Heart metabolites in 24- versus 3-month-old female C57BL/6NCrl mice

Whole hearts from female C57BL/6NCrl mice aged 24 or 3 months were snap-frozen and profiled by targeted LC-MS/MS on a triple quadrupole in negative mode. The study surveyed metabolic aging across many organs of both sexes. It highlighted hydroxyproline, a collagen-derived amino acid, and alpha-ketoglutarate, a Krebs-cycle intermediate linked to lifespan in mice.

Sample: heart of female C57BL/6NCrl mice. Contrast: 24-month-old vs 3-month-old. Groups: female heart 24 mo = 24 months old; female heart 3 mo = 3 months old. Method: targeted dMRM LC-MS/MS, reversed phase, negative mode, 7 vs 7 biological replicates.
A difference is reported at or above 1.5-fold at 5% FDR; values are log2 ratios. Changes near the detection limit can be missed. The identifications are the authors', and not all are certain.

Of 115 compounds tested, 5 were higher and 5 lower in “female heart 24 mo” than in “female heart 3 mo”.

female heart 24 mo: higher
  Glyceric acid [+2.3, 6/7 agree]
  GTP [+1.3, 6/7 agree]
  Xanthosine [+0.9, 7/7 agree]
  Xanthine [+0.8, 7/7 agree]
  Adenine [+0.8, 7/7 agree]

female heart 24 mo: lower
  2-Oxoglutaric acid [-1.8, 7/7 agree]
  Deoxyribose 5-phosphate [-0.9, 7/7 agree]
  trans-4-Hydroxyproline [-0.8, 7/7 agree]
  2-Aminoadipic acid [-0.7, 7/7 agree]
  5'-Methylthioadenosine [-0.6, 7/7 agree]

In old hearts, 2-oxoglutaric acid (alpha-ketoglutarate) and trans-4-hydroxyproline are lower. The purine breakdown products xanthine and xanthosine are higher, as are adenine and glyceric acid. As a whole organ, the heart also contains blood.